# Hsc70-interacting protein, putative (Tc00.1047053508409.210), Trypanosoma cruzi

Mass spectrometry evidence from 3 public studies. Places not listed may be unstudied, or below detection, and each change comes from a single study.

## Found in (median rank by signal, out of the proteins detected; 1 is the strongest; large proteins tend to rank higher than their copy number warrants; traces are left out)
  cultured cells | no. 210 of 1900 (1 study)
  cultured cells | no. 330 of 2600 (2 studies, 240 to 410)
  epimastigotes | no. 920 of 7500 (1 study)
  cultured cells (Trypanosoma cruzi with Rattus norvegicus) | no. 750 of 3100 (1 study)
  amastigotes | no. 1300 of 4700 (1 study)
  trypomastigotes | no. 1100 of 3400 (1 study)

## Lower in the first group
  Trypanosoma cruzi Sylvio X10 metacyclic trypomastigotes purified from culture vs Trypanosoma cruzi Sylvio X10 epimastigotes from axenic culture; metacyclic trypomastigotes vs epimastigotes: 1.6-fold (n=4)
  Trypanosoma cruzi Sylvio X10 amastigotes purified from infected H9-C2 cardiomyocyte cultures vs Trypanosoma cruzi Sylvio X10 epimastigotes from axenic culture; amastigotes vs epimastigotes: 1.7-fold (n=4)
  Trypanosoma cruzi Sylvio X10 cell culture-derived trypomastigotes from infected H9-C2 cardiomyocyte cultures vs Trypanosoma cruzi Sylvio X10 epimastigotes from axenic culture; cell-derived trypomastigotes vs epimastigotes: 1.8-fold (n=4)